**NDUFB9 (NADH:ubiquinone oxidoreductase subunit B9), Chlorocebus sabaeus**

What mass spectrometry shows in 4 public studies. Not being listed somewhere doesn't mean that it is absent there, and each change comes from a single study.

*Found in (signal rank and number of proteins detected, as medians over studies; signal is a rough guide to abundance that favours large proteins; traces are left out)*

• Vero E6 cells: rank 1700 of 5100 (2 studies, 580 to 2700)
• COS-7 cells: rank 2800 of 7900 (1 study)
• Vero E6 cells (Chlorocebus sabaeus with Severe acute respiratory syndrome coronavirus 2): rank 2100 of 4400 (3 studies, 2000 to 2300)